Title: Zdhhc17, Palmitoyltransferase ZDHHC17, Mus musculus [Q80TN5]

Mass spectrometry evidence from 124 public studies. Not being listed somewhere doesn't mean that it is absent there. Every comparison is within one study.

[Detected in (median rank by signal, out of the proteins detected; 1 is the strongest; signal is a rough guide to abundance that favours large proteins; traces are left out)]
* forebrain excitatory neurons  rank 1000 of 4700 (1 study)
* quadriceps muscle  rank 1000 of 4000 (1 study)
* dorsal root ganglion  rank 1800 of 7900 (3 studies, 1200 to 2500)
* spinal cord stem cell cultures  rank 2000 of 4900 (1 study)
* Purkinje cells  rank 1400 of 2600 (1 study)
* inhibitory forebrain neurons  rank 2200 of 3800 (1 study)
* retina  rank 2600 of 5400 (6 studies, 570 to 4600)
* brown adipose tissue  rank 3100 of 7900 (1 study)
* midbrain  rank 2600 of 5100 (1 study)
* cerebellum  rank 2900 of 6600 (5 studies, 2600 to 3000)
* forebrain  rank 3300 of 7600 (1 study)
* hippocampal CA pyramidal cell layer  rank 2300 of 3800 (1 study)
* heart  rank 2600 of 4600 (2 studies, 2500 to 2800)
* prefrontal cortex  rank 3200 of 6200 (1 study)
* primary neurons  rank 3900 of 9200 (1 study)
* heart left ventricle  rank 2900 of 5000 (1 study)
* Neuro-2a cells  rank 3600 of 7200 (2 studies, 2600 to 4600)
* cortex  rank 3500 of 6700 (1 study)
* subcutaneous adipose tissue  rank 4000 of 8700 (1 study)
* fibroblasts  rank 3800 of 7900 (1 study)
* visceral adipose tissue  rank 4100 of 8700 (1 study)
* glomerulus  rank 2800 of 4000 (1 study)
* striatum  rank 3500 of 6500 (5 studies, 2400 to 4800)
* kidney glomerulus  rank 4100 of 8800 (1 study)
* testis  rank 3100 of 5200 (1 study)
* cortical neurons  rank 3600 of 6500 (4 studies, 2800 to 4800)
* thalamus  rank 4200 of 8800 (1 study)
* bEnd.3 cells  rank 3300 of 5600 (1 study)
* pancreatic cancer cells  rank 3800 of 7100 (1 study)
* hippocampus  rank 3700 of 6600 (11 studies, middle half 3000 to 4400)
* NSC-34 cells  rank 3600 of 6300 (1 study)
* pancreas  rank 4000 of 7400 (2 studies, 3300 to 4600)
* colon epithelium (Mus musculus with Citrobacter rodentium)  rank 3700 of 6300 (1 study)
* brain  rank 3900 of 6700 (17 studies, middle half 3200 to 4100)
* sciatic nerve  rank 4100 of 7100 (2 studies, 3700 to 4400)
* cerebral cortex  rank 4200 of 7100 (4 studies, 3600 to 6000)
* hypothalamus  rank 4200 of 7100 (3 studies, 4100 to 4700)
* astrocytes  rank 4200 of 6800 (2 studies, 3200 to 5100)
* embryonic fibroblasts  rank 4600 of 8200 (3 studies, 4300 to 5100)
* kidney tubules  rank 4200 of 6600 (1 study)
* brain endothelial cells  rank 4200 of 6400 (2 studies, 3600 to 4800)
* hippocampal neurons  rank 4500 of 7300 (2 studies, 4100 to 4900)
* liver  rank 4900 of 8600 (5 studies, 2800 to 5800)
* MIN6 cells  rank 4800 of 8300 (1 study)
* pancreatic islets  rank 4900 of 8400 (3 studies, 3900 to 4900)
* colon epithelial cells  rank 4700 of 7700 (1 study)
* NIH-3T3 cells  rank 4500 of 6800 (1 study)
* tenocytes  rank 4300 of 6200 (1 study)
* Hepa 1-6 cells  rank 4900 of 7800 (1 study)
* ovary  rank 5000 of 7900 (1 study)
* activated B cells  rank 5000 of 7800 (2 studies, 4900 to 5000)
* CD8+ T cells  rank 5100 of 7700 (1 study)
* hippocampal graft (Homo sapiens with Mus musculus)  rank 5100 of 7600 (1 study)
* glomeruli  rank 5800 of 9700 (1 study)
* spleen  rank 5200 of 7800 (2 studies, 4800 to 5600)
* kidney  rank 5300 of 7900 (3 studies, 3200 to 5500)
* IMG microglial cells  rank 5400 of 8100 (1 study)
* microglia  rank 5500 of 8300 (2 studies, 4500 to 6500)
* colon  rank 6000 of 9400 (2 studies, 5100 to 7000)
* lung  rank 6100 of 9700 (1 study)
* hepatoma cells  rank 5800 of 8600 (1 study)
* spinal cord macrophages  rank 5800 of 8400 (1 study)

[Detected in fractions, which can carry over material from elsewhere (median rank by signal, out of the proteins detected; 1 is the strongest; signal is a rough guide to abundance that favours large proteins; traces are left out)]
* bone marrow, membranes  rank 1800 of 8900 (1 study)
* small intestinal epithelial cells, membranes  rank 1800 of 6400 (1 study)

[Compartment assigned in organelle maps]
* endoplasmic reticulum and golgi apparatus  E14TG2a cells

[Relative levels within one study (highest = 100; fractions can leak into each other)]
* dorsal root ganglion 100, dorsal spinal cord 22, sciatic nerve 11

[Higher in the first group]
* activated vs naive, in primary B cells from mouse lymph nodes: 5.7x (n=3)
* anti-CD40 (40 h) vs naive, in B cells purified from lymph nodes of adult C57BL/6 mice: 1.7x (n=3)
* anti-CD40 + IL-4 (40 h) vs naive, in B cells purified from lymph nodes of adult C57BL/6 mice: 1.7x (n=3)
* Compound 27 Elovl1 inhibitor (5 days) vs vehicle, in cytoplasmic fraction of bone marrow cells from INR leukemic mice co-cultured with bone marrow endothelial cells: 1.6x (n=3)
* Compound 27 Elovl1 inhibitor (7 days) vs vehicle, in membrane fraction of bone marrow cells from INR leukemic mice co-cultured with bone marrow endothelial cells: 1.7x (n=3)
* CD3/CD28 activation for 48 h vs non-stimulated, empty vector, in primary CD4+ T cells from mice transduced with an empty vector: quantified only in Control 48 h (n=4)
* CYLD-deficient vs wild-type, day 3 of reprogramming, in mouse embryonic fibroblasts and early iPSC colonies during reprogramming with Yamanaka factors: 3.2x (n=3)
* CYLD-deficient vs wild-type, day 4 of reprogramming, in mouse embryonic fibroblasts and early iPSC colonies during reprogramming with Yamanaka factors: 3.2x (n=3)
* E15.5 vs E14, in neocortex lysate of CD-1 mice: 3.1x (n=3)
* early pachytene vs zygotene spermatocytes, in sorted male germ cells from mouse testis: 1.7x (n=3)
* cold (5 °C) vs thermoneutral (30 °C), 3 weeks, in subcutaneous white adipose tissue of male C57BL/6J mice: 2.2x (n=5)

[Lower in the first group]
* 14-week-old vs 4-week-old females, in sciatic nerve of C57BL/6J mice: 1.5x (n=3)

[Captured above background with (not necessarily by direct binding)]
* hydroxylamine-treated vs no-hydroxylamine control, untreated cells, in acyl-biotin exchange pull-downs from immortalized mouse bone marrow-derived macrophages: quantified only in untreated HA+ (n=3)
* hydroxylamine-treated vs no-hydroxylamine control, LPS-stimulated cells, in acyl-biotin exchange pull-downs from immortalized mouse bone marrow-derived macrophages: quantified only in LPS HA+ (n=3)

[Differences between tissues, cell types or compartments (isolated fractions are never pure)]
* dorsal spinal cord vs dorsal root ganglia, in Mus musculus: 4.5x lower (n=6)

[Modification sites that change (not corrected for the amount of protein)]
* Y56 phosphotyrosine (Q80TN5): Fgfr2 lacking exon 18 vs full-length Fgfr2, in mouse NMuMG mammary epithelial cells stably expressing the indicated construct: 1.8x lower (n=3)
* Y67 phosphotyrosine (Q80TN5): Fgfr2 lacking exon 18 vs full-length Fgfr2, in mouse NMuMG mammary epithelial cells stably expressing the indicated construct: 2x lower (n=3)
* Y70 phosphotyrosine (Q80TN5): Fgfr2 lacking exon 18 vs full-length Fgfr2, in mouse NMuMG mammary epithelial cells stably expressing the indicated construct: 2.1x lower (n=3)